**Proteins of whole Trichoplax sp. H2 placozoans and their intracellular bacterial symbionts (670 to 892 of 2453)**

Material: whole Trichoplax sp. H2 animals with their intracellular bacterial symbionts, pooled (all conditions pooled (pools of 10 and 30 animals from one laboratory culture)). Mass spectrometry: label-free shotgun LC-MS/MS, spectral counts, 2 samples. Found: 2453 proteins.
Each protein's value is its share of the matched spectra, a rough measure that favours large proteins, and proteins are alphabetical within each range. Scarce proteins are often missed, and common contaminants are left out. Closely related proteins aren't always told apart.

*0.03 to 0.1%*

| Gene | Description |
| --- | --- |
| TRIADDRAFT_19465 | Glucose-6-phosphate isomerase |
| TRIADDRAFT_32265 | maleylacetoacetate isomerase |
| TRIADDRAFT_36673 | 26S proteasome regulatory chain 4 |
| TRIADDRAFT_38152 | Arp2/3 complex 20 kd subunit |
| TRIADDRAFT_49883 | Glutamine synthetase |
| TRIADDRAFT_52486 | MSP domain-containing protein |
| TRIADDRAFT_53799 | Thioredoxin domain-containing protein |
| TRIADDRAFT_54517 | Tubulin-specific chaperone A |
| TRIADDRAFT_55084 | Uncharacterized protein |
| TRIADDRAFT_58489 | C2 domain-containing protein |
| TRIADDRAFT_58889 | Hydroxysteroid dehydrogenase-like protein 2 |
| TRIADDRAFT_60972 | SWI/SNF-related matrix-associated actin-dependent regulator of chromatin subfamily A member 5 |
| TRIADDRAFT_63332 | Serpin domain-containing protein |
| TRIADDRAFT_64065 | PDZ domain-containing protein |

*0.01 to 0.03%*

| Gene | Name |
| --- | --- |
| TRIADDRAFT_13142 | Enoyl reductase (ER) domain-containing protein |
| TRIADDRAFT_15005 | AH domain-containing protein |
| TRIADDRAFT_16260 | Cytochrome b5 heme-binding domain-containing protein |
| TRIADDRAFT_18250 | Uncharacterized protein |
| TRIADDRAFT_18255 | FACT complex subunit |
| TRIADDRAFT_18834 | Methylcrotonoyl-CoA carboxylase subunit alpha, mitochondrial |
| TRIADDRAFT_19142 | Prefoldin subunit 2 |
| TRIADDRAFT_19375 | 2-amino-3-ketobutyrate coenzyme A ligase, mitochondrial |
| TRIADDRAFT_19479 | Delta(3,5)-Delta(2,4)-dienoyl-CoA isomerase, mitochondrial |
| TRIADDRAFT_19675 | Uncharacterized protein |
| TRIADDRAFT_19964 | Nitric oxide synthase |
| TRIADDRAFT_20496 | Protein kinase C |
| TRIADDRAFT_20515 | Eukaryotic translation initiation factor 3 subunit D |
| TRIADDRAFT_21001 | valine--tRNA ligase |
| TRIADDRAFT_21019 | Septin-type G domain-containing protein |
| TRIADDRAFT_21297 | Cytochrome c oxidase subunit |
| TRIADDRAFT_21436 | Uncharacterized protein |
| TRIADDRAFT_21530 | Phospholipase A-2-activating protein |
| TRIADDRAFT_21689 | Pre-mRNA-splicing factor SYF1 |
| TRIADDRAFT_22031 | small monomeric GTPase |
| TRIADDRAFT_22620 | Uncharacterized protein |
| TRIADDRAFT_22852 | Terpene cyclase/mutase family member |
| TRIADDRAFT_22982 | Amine oxidase domain-containing protein |
| TRIADDRAFT_23419 | MPN domain-containing protein |
| TRIADDRAFT_23568 | Xaa-Pro dipeptidase |
| TRIADDRAFT_24107 | Deoxyribose-phosphate aldolase |
| TRIADDRAFT_24524 | Uncharacterized protein |
| TRIADDRAFT_24746 | Cytochrome b-c1 complex subunit Rieske, mitochondrial |
| TRIADDRAFT_24819 | MOSC domain-containing protein |
| TRIADDRAFT_24899 | GST C-terminal domain-containing protein |
| TRIADDRAFT_2519 | AH domain-containing protein |
| TRIADDRAFT_25357 | Ribose-phosphate pyrophosphokinase 2 |
| TRIADDRAFT_25492 | EH domain-containing protein |
| TRIADDRAFT_25500 | Prefoldin subunit 3 |
| TRIADDRAFT_25871 | N-alpha-acetyltransferase 15, NatA auxiliary subunit |
| TRIADDRAFT_26606 | xanthine dehydrogenase |
| TRIADDRAFT_26904 | Radial spoke head protein 9 homolog |
| TRIADDRAFT_26932 | Maltase |
| TRIADDRAFT_27087 | Serine/threonine-protein phosphatase |
| TRIADDRAFT_27191 | Proteasome subunit alpha type |
| TRIADDRAFT_27491 | Axonemal dynein light chain p33 |
| TRIADDRAFT_27568 | Pyrroline-5-carboxylate reductase |
| TRIADDRAFT_27663 | Isovaleryl-CoA dehydrogenase, mitochondrial |
| TRIADDRAFT_27980 | GMP phosphodiesterase delta subunit domain-containing protein |
| TRIADDRAFT_27982 | Eukaryotic translation initiation factor 2 subunit 1 |
| TRIADDRAFT_27989 | Non-specific serine/threonine protein kinase |
| TRIADDRAFT_28263 | DJ-1/PfpI domain-containing protein |
| TRIADDRAFT_28324 | Phosphoacetylglucosamine mutase |
| TRIADDRAFT_28327 | Ornithine aminotransferase |
| TRIADDRAFT_28500 | EF-hand domain-containing protein |
| TRIADDRAFT_28626 | Bleomycin hydrolase |
| TRIADDRAFT_28706 | GST N-terminal domain-containing protein |
| TRIADDRAFT_28865 | RRM domain-containing protein |
| TRIADDRAFT_30551 | 3-hydroxyisobutyryl-CoA hydrolase, mitochondrial |
| TRIADDRAFT_30652 | AP complex subunit sigma |
| TRIADDRAFT_30868 | Beta-hexosaminidase |
| TRIADDRAFT_30877 | AP-3 complex subunit beta |
| TRIADDRAFT_31115 | ADF-H domain-containing protein |
| TRIADDRAFT_31282 | inositol-polyphosphate 5-phosphatase |
| TRIADDRAFT_31833 | PABS domain-containing protein |
| TRIADDRAFT_32120 | 26S proteasome non-ATPase regulatory subunit 14 |
| TRIADDRAFT_32131 | Alpha-soluble NSF attachment protein |
| TRIADDRAFT_32533 | phosphoglycerate mutase (2,3-diphosphoglycerate-independent) |
| TRIADDRAFT_32935 | Hsp90 chaperone protein kinase-targeting subunit |
| TRIADDRAFT_33020 | Eukaryotic peptide chain release factor subunit 1 |
| TRIADDRAFT_33023 | Proteasome subunit alpha type |
| TRIADDRAFT_33396 | EF-hand domain-containing protein |
| TRIADDRAFT_33563 | mannose-1-phosphate guanylyltransferase |
| TRIADDRAFT_34712 | Cytochrome P450 |
| TRIADDRAFT_35658 | Cathepsin L |
| TRIADDRAFT_35694 | Ribosomal protein L44 |
| TRIADDRAFT_35761 | Uncharacterized protein |
| TRIADDRAFT_35944 | Large ribosomal subunit protein eL33 |
| TRIADDRAFT_36098 | Urocanate hydratase |
| TRIADDRAFT_36216 | Dolichyl-diphosphooligosaccharide--protein glycosyltransferase subunit STT3A |
| TRIADDRAFT_36582 | Beta-hexosaminidase |
| TRIADDRAFT_36585 | 26S proteasome non-ATPase regulatory subunit 4 |
| TRIADDRAFT_36680 | Peptidase M14 domain-containing protein |
| TRIADDRAFT_36865 | Calpain catalytic domain-containing protein |
| TRIADDRAFT_36926 | Uncharacterized protein |
| TRIADDRAFT_36985 | TCTP domain-containing protein |
| TRIADDRAFT_37004 | methylcrotonoyl-CoA carboxylase |
| TRIADDRAFT_37016 | Pyruvate dehydrogenase E1 component subunit beta |
| TRIADDRAFT_37121 | Retinol dehydrogenase 13 |
| TRIADDRAFT_37272 | Aspartyl aminopeptidase |
| TRIADDRAFT_37770 | Uncharacterized protein |
| TRIADDRAFT_37778 | Uncharacterized protein |
| TRIADDRAFT_37840 | glutathione transferase |
| TRIADDRAFT_37861 | Proteasome subunit beta |
| TRIADDRAFT_37874 | Ferritin |
| TRIADDRAFT_37961 | Uridylate-specific endoribonuclease |
| TRIADDRAFT_38130 | Enoyl reductase (ER) domain-containing protein |
| TRIADDRAFT_38442 | EF-hand domain-containing protein |
| TRIADDRAFT_38523 | Caffeoyl-CoA O-methyltransferase |
| TRIADDRAFT_3859 | Class II aldolase/adducin N-terminal domain-containing protein |
| TRIADDRAFT_49573 | Rac1 protein |
| TRIADDRAFT_49758 | Protein kinase domain-containing protein |
| TRIADDRAFT_49916 | Uncharacterized protein |
| TRIADDRAFT_50085 | Lipoxygenase domain-containing protein |
| TRIADDRAFT_50088 | Cysteine synthase 1 |
| TRIADDRAFT_50106 | Sperm-associated antigen 6 |
| TRIADDRAFT_50117 | Arp2/3 complex 34 kDa subunit |
| TRIADDRAFT_50429 | fumarate hydratase |
| TRIADDRAFT_50431 | Cdc42hs complexed with A peptide derived from P-21 activated kinase |
| TRIADDRAFT_50587 | FAD-dependent oxidoreductase domain-containing protein 1 |
| TRIADDRAFT_50632 | Acetyltransferase component of pyruvate dehydrogenase complex |
| TRIADDRAFT_50756 | calcium/calmodulin-dependent protein kinase |
| TRIADDRAFT_50795 | Malic enzyme |
| TRIADDRAFT_50819 | AP-1 complex subunit gamma |
| TRIADDRAFT_50825 | Long-chain-fatty-acid--CoA ligase |
| TRIADDRAFT_50972 | NAD-dependent epimerase/dehydratase domain-containing protein |
| TRIADDRAFT_51005 | TATA-binding protein interacting (TIP20) domain-containing protein |
| TRIADDRAFT_51161 | Protein transport protein SEC23 |
| TRIADDRAFT_51402 | Profilin |
| TRIADDRAFT_51403 | DM10 domain-containing protein |
| TRIADDRAFT_51633 | ADP-ribosylation factor-like protein 1 |
| TRIADDRAFT_51711 | Transcriptional activator protein Pur-alpha |
| TRIADDRAFT_52084 | Deacetylase sirtuin-type domain-containing protein |
| TRIADDRAFT_52140 | Tetraspanin |
| TRIADDRAFT_52143 | JmjC domain-containing protein |
| TRIADDRAFT_52177 | Enoyl reductase (ER) domain-containing protein |
| TRIADDRAFT_52178 | Enoyl reductase (ER) domain-containing protein |
| TRIADDRAFT_52229 | NAD-dependent epimerase/dehydratase domain-containing protein |
| TRIADDRAFT_52490 | Dynein light intermediate chain |
| TRIADDRAFT_52773 | PPM-type phosphatase domain-containing protein |
| TRIADDRAFT_52898 | VHS domain-containing protein |
| TRIADDRAFT_53208 | Glucose-methanol-choline oxidoreductase N-terminal domain-containing protein |
| TRIADDRAFT_53446 | Choline transporter-like protein |
| TRIADDRAFT_53486 | Actin-related protein 2/3 complex subunit 5 |
| TRIADDRAFT_53491 | GyrI-like small molecule binding domain-containing protein |
| TRIADDRAFT_53522 | FAM124 domain-containing protein |
| TRIADDRAFT_53556 | RRM domain-containing protein |
| TRIADDRAFT_53641 | Casein kinase substrate phosphoprotein PP28 domain-containing protein |
| TRIADDRAFT_53868 | Prefoldin subunit 5 |
| TRIADDRAFT_53909 | 26S proteasome regulatory subunit RPN3 |
| TRIADDRAFT_54284 | Secretory carrier-associated membrane protein |
| TRIADDRAFT_54291 | Perilipin |
| TRIADDRAFT_54369 | Eukaryotic translation initiation factor 3 subunit J |
| TRIADDRAFT_54463 | Regucalcin |
| TRIADDRAFT_54524 | glucose-6-phosphate 1-epimerase |
| TRIADDRAFT_54855 | Uncharacterized protein |
| TRIADDRAFT_54964 | Uncharacterized protein |
| TRIADDRAFT_55017 | FERM domain-containing protein |
| TRIADDRAFT_55621 | Small nuclear ribonucleoprotein Sm D1 |
| TRIADDRAFT_55906 | Uncharacterized protein |
| TRIADDRAFT_56014 | omega-amidase |
| TRIADDRAFT_56039 | SD-repeat containing protein B domain-containing protein |
| TRIADDRAFT_56103 | EF-hand domain-containing family member C2 |
| TRIADDRAFT_56504 | AAA+ ATPase domain-containing protein |
| TRIADDRAFT_56970 | GST C-terminal domain-containing protein |
| TRIADDRAFT_57716 | Uncharacterized protein |
| TRIADDRAFT_57904 | DEK-C domain-containing protein |
| TRIADDRAFT_57922 | EB1 C-terminal domain-containing protein |
| TRIADDRAFT_58025 | Uncharacterized protein |
| TRIADDRAFT_58289 | Calponin-homology (CH) domain-containing protein |
| TRIADDRAFT_58537 | DUF985 domain-containing protein |
| TRIADDRAFT_58556 | Aminotransferase class I/classII large domain-containing protein |
| TRIADDRAFT_58585 | Sortilin N-terminal domain-containing protein |
| TRIADDRAFT_58643 | Tetraspanin |
| TRIADDRAFT_59929 | AAA+ ATPase domain-containing protein |
| TRIADDRAFT_60419 | C2 domain-containing protein |
| TRIADDRAFT_60600 | Aminotransferase class I/classII large domain-containing protein |
| TRIADDRAFT_60665 | Death domain-containing protein |
| TRIADDRAFT_60721 | ADP-ribosylation factor-like protein 3 |
| TRIADDRAFT_60725 | Uncharacterized protein |
| TRIADDRAFT_61158 | ADP-ribosylation/Crystallin J1 |
| TRIADDRAFT_61253 | Radial spokehead-like protein |
| TRIADDRAFT_61334 | Methyltransferase domain-containing protein |
| TRIADDRAFT_61336 | FZ domain-containing protein |
| TRIADDRAFT_61383 | Translocon-associated protein subunit beta |
| TRIADDRAFT_61459 | Death domain-containing protein |
| TRIADDRAFT_61578 | Uncharacterized protein |
| TRIADDRAFT_61621 | Branched-chain-amino-acid aminotransferase |
| TRIADDRAFT_61696 | leucine--tRNA ligase |
| TRIADDRAFT_61894 | 1-phosphatidylinositol 4,5-bisphosphate phosphodiesterase |
| TRIADDRAFT_61913 | Uncharacterized protein |
| TRIADDRAFT_62320 | RRM domain-containing protein |
| TRIADDRAFT_63117 | glutathione transferase |
| TRIADDRAFT_63119 | Peptidase C1A papain C-terminal domain-containing protein |
| TRIADDRAFT_63121 | Large ribosomal subunit protein P1 |
| TRIADDRAFT_63243 | Armadillo repeat-containing protein 4 |
| TRIADDRAFT_63284 | Skp1-related protein |
| TRIADDRAFT_63420 | Glyoxylate reductase/hydroxypyruvate reductase |
| TRIADDRAFT_63422 | Proteasome subunit alpha type |
| TRIADDRAFT_63476 | Eukaryotic translation initiation factor 3 subunit M |
| TRIADDRAFT_63491 | Lysosome-associated membrane glycoprotein 5 |
| TRIADDRAFT_63505 | EF-hand domain-containing protein |
| TRIADDRAFT_63506 | NADH dehydrogenase [ubiquinone] 1 alpha subcomplex subunit 9, mitochondrial |
| TRIADDRAFT_63522 | glutathione transferase |
| TRIADDRAFT_63551 | Expressed protein |
| TRIADDRAFT_63589 | Uncharacterized protein |
| TRIADDRAFT_63601 | Otoancorin |
| TRIADDRAFT_63602 | VHS domain-containing protein |
| TRIADDRAFT_63635 | Serine/threonine kinase-like domain-containing protein STKLD1 |
| TRIADDRAFT_63662 | Eukaryotic translation initiation factor 3 subunit G |
| TRIADDRAFT_63682 | Eukaryotic translation initiation factor 3 subunit L |
| TRIADDRAFT_63756 | Letm1 RBD domain-containing protein |
| TRIADDRAFT_63899 | Uncharacterized protein |
| TRIADDRAFT_63905 | Uncharacterized protein |
| TRIADDRAFT_63948 | Septin |
| TRIADDRAFT_63961 | Cytochrome b-c1 complex subunit 7 |
| TRIADDRAFT_64092 | RRM domain-containing protein |
| TRIADDRAFT_64136 | Glucosidase 2 subunit beta |
| TRIADDRAFT_64137 | cystathionine gamma-lyase |
| TRIADDRAFT_64202 | Sec16 Sec23-binding domain-containing protein |
| TRIADDRAFT_64226 | Class II aldolase/adducin N-terminal domain-containing protein |
| TRIADDRAFT_64281 | Expressed protein |
| TRIADDRAFT_64353 | Cytosolic purine 5'-nucleotidase |
| TRIADDRAFT_9015 | Glutathione peroxidase |